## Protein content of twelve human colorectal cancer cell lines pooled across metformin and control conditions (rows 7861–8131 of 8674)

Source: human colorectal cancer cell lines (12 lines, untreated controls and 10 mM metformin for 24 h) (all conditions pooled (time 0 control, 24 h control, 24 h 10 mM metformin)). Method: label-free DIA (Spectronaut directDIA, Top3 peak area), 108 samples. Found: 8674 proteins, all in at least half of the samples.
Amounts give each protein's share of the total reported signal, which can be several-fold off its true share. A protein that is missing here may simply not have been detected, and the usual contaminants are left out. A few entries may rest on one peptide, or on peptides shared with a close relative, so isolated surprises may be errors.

MSX2: 4.7 ppm; PCNX3: 4.7 ppm; MEX3A: 4.7 ppm; ZNF444: 4.7 ppm; RASAL3: 4.7 ppm; RNF187: 4.7 ppm; ALS2CL: 4.6 ppm; KCNN4: 4.6 ppm; HPSE: 4.6 ppm; DNAAF2: 4.6 ppm; SINHCAF: 4.6 ppm; NECTIN4: 4.6 ppm; SPG11: 4.6 ppm; ANXA8L1: 4.6 ppm; DYNLT3: 4.6 ppm; SENP6: 4.6 ppm; GRAMD4: 4.6 ppm; MBOAT1: 4.6 ppm; TSTD1: 4.6 ppm; HMGXB4: 4.6 ppm.
CERK: 4.6 ppm; RMI2: 4.6 ppm; USP43: 4.6 ppm; CENPM: 4.6 ppm; LNX2: 4.6 ppm; DOT1L: 4.6 ppm; ACE: 4.6 ppm; RGL2: 4.6 ppm; DOHH: 4.6 ppm; DOCK11: 4.6 ppm; RLIM: 4.6 ppm; THBS4: 4.6 ppm; MLLT6: 4.6 ppm; L3MBTL3: 4.6 ppm; TRIM15: 4.6 ppm; NSD1: 4.5 ppm; E2F3: 4.5 ppm; TRIM41: 4.5 ppm; GLYCTK: 4.5 ppm; MYEF2: 4.5 ppm.
ZBTB40: 4.5 ppm; CNEP1R1: 4.5 ppm; SERAC1: 4.5 ppm; RIN3: 4.5 ppm; CYP4F3: 4.5 ppm; IFT140: 4.5 ppm; PBX2: 4.5 ppm; TRPM7: 4.5 ppm; MINDY2: 4.5 ppm; SLC26A2: 4.5 ppm; KANSL3: 4.5 ppm; SNX14: 4.5 ppm; KATNAL1: 4.5 ppm; ZFP64: 4.4 ppm; ARHGAP22: 4.4 ppm; JADE1: 4.4 ppm; ZER1: 4.4 ppm; ITGB8: 4.4 ppm; PLCB1: 4.4 ppm; TAF1B: 4.4 ppm.
MIER2: 4.4 ppm; HSPBAP1: 4.4 ppm; MIS12: 4.4 ppm; BCL2L12: 4.4 ppm; CDK2AP1/CDK2AP2: 4.4 ppm; ZMYND11: 4.4 ppm; COL3A1: 4.4 ppm; TAF11: 4.3 ppm; PXMP4: 4.3 ppm; CADM1: 4.3 ppm; SH3BP5L: 4.3 ppm; ZNF131: 4.3 ppm; ADGRF1: 4.3 ppm; AK8: 4.3 ppm; CRACD: 4.3 ppm; NTAN1: 4.3 ppm; ARAP3: 4.3 ppm; RENBP: 4.3 ppm; TCTN3: 4.3 ppm; FKRP: 4.3 ppm.
SLC35D2: 4.3 ppm; RFXAP: 4.3 ppm; C2CD2L: 4.3 ppm; PCBP4: 4.3 ppm; LIMK1: 4.3 ppm; FAM120C: 4.3 ppm; CARD10: 4.3 ppm; LARP1B: 4.3 ppm; SIDT2: 4.3 ppm; DAPP1: 4.3 ppm; GPAM: 4.3 ppm; SLC35F2: 4.3 ppm; SYTL4: 4.3 ppm; CYP4F12: 4.3 ppm; MUTYH: 4.3 ppm; EPSTI1: 4.3 ppm; CTDSPL: 4.3 ppm; NFATC3: 4.2 ppm; RARA: 4.2 ppm; ANKRD10: 4.2 ppm.
CEP128: 4.2 ppm; SPRYD3: 4.2 ppm; DHRSX: 4.2 ppm; ACAP3: 4.2 ppm; SLC23A2: 4.2 ppm; PDP2: 4.2 ppm; ANAPC11: 4.2 ppm; TRAF3IP1: 4.2 ppm; PIGA: 4.2 ppm; ARG2: 4.2 ppm; TNFRSF21: 4.2 ppm; TNK2: 4.2 ppm; USP38: 4.2 ppm; CRYM: 4.2 ppm; PLD1: 4.2 ppm; KLHL12: 4.2 ppm; AMOT: 4.1 ppm; CPTP: 4.1 ppm; SLC25A26: 4.1 ppm; FNIP1: 4.1 ppm.
CDK19: 4.1 ppm; LRP8: 4.1 ppm; SLC9A8: 4.1 ppm; TAOK2: 4.1 ppm; TASP1: 4.1 ppm; IFT88: 4.1 ppm; EPC2: 4.1 ppm; SLC37A3: 4.1 ppm; BLTP2: 4.1 ppm; PARP16: 4.1 ppm; HPS5: 4.1 ppm; MYORG: 4.1 ppm; PKN3: 4.1 ppm; SLPI: 4.1 ppm; CXXC5: 4.1 ppm; MANEAL: 4.1 ppm; ACP3: 4.1 ppm; RMDN2: 4.1 ppm; PUS10: 4.1 ppm; NCOA1: 4.1 ppm.
ESCO2: 4 ppm; FYN: 4 ppm; ZCCHC7: 4 ppm; RIN2: 4 ppm; KLHDC3: 4 ppm; OLFML3: 4 ppm; GAB1: 4 ppm; HES1: 4 ppm; TMEM186: 4 ppm; C16orf87: 4 ppm; KLHL26: 4 ppm; PEX26: 4 ppm; DDX11: 4 ppm; TTC9C: 4 ppm; SKI: 4 ppm; TIFA: 4 ppm; ZNF317: 4 ppm; PIWIL1: 4 ppm; GCH1: 4 ppm; NSUN3: 4 ppm.
PLEKHG2: 4 ppm; R3HCC1L: 4 ppm; IFI27: 3.9 ppm; CASZ1: 3.9 ppm; HMGN4: 3.9 ppm; MON1A: 3.9 ppm; CCDC28A: 3.9 ppm; NEU3: 3.9 ppm; ZDHHC18: 3.9 ppm; ENPP1: 3.9 ppm; ITPRIPL2: 3.9 ppm; FANCA: 3.9 ppm; MIS18BP1: 3.9 ppm; GLMP: 3.9 ppm; ZFYVE9: 3.9 ppm; BICC1: 3.9 ppm; MTCL3: 3.9 ppm; ZSWIM8: 3.9 ppm; TRIM36: 3.9 ppm; ZFYVE1: 3.9 ppm.
RARG: 3.9 ppm; TRAF5: 3.9 ppm; NCR3LG1: 3.9 ppm; NFKBIL1: 3.9 ppm; ATF6B: 3.9 ppm; UVSSA: 3.8 ppm; CCDC82: 3.8 ppm; TBC1D14: 3.8 ppm; DENND6A: 3.8 ppm; EPB41L3: 3.8 ppm; KLHDC2: 3.8 ppm; AREG: 3.8 ppm; SSBP4: 3.8 ppm; PSTPIP2: 3.8 ppm; GLRX2: 3.8 ppm; ICE1: 3.8 ppm; TFEB: 3.8 ppm; RARRES1: 3.8 ppm; AXIN2: 3.8 ppm; ZFP36: 3.8 ppm.
THAP4: 3.8 ppm; PRICKLE3: 3.8 ppm; BTD: 3.8 ppm; COA5: 3.8 ppm; RNF128: 3.8 ppm; ZFY: 3.8 ppm; TMCO3: 3.8 ppm; TIMM8B: 3.8 ppm; CENPT: 3.8 ppm; CFAP418: 3.8 ppm; RNF138: 3.8 ppm; ARHGAP42: 3.8 ppm; MLLT10: 3.8 ppm; FBXO42: 3.8 ppm; FBXO9: 3.8 ppm; SNTA1: 3.8 ppm; ENG: 3.7 ppm; ACVR1: 3.7 ppm; ERO1B: 3.7 ppm; IFT122: 3.7 ppm.
ZNF146: 3.7 ppm; CCNQ: 3.7 ppm; FAM221A: 3.7 ppm; HGFAC: 3.7 ppm; DUSP9: 3.7 ppm; SPTY2D1: 3.7 ppm; TUBGCP5: 3.7 ppm; PLEKHA3: 3.7 ppm; TRERF1: 3.7 ppm; TNFAIP8L1: 3.7 ppm; IPMK: 3.7 ppm; PCMTD2: 3.7 ppm; COL12A1: 3.7 ppm; C1orf43: 3.7 ppm; MYBL2: 3.6 ppm; DNAL4: 3.6 ppm; AGO3: 3.6 ppm; CALB2: 3.6 ppm; BORA: 3.6 ppm; MAP3K1: 3.6 ppm.
SP4: 3.6 ppm; FAM111A: 3.6 ppm; TSPYL2: 3.6 ppm; BRPF1: 3.6 ppm; PTPN18: 3.6 ppm; SMIM13: 3.6 ppm; RNASEL: 3.6 ppm; RASSF6: 3.6 ppm; PLD6: 3.6 ppm; IRF1: 3.6 ppm; NUS1: 3.6 ppm; SLC19A2: 3.6 ppm; HYKK: 3.6 ppm; ANKRD11: 3.6 ppm; C1orf21: 3.6 ppm; SLC25A28: 3.5 ppm; PJA1: 3.5 ppm; SFMBT1: 3.5 ppm; PWWP2B: 3.5 ppm; JMJD4: 3.5 ppm.
OSBPL7: 3.5 ppm; HOXA10: 3.5 ppm; PTK6: 3.5 ppm; ADCY6: 3.5 ppm; MED30: 3.5 ppm; LMF1: 3.5 ppm; TBCK: 3.5 ppm; TAF1A: 3.5 ppm; CYP2J2: 3.5 ppm; SULT1C2: 3.5 ppm; SLC25A44: 3.5 ppm.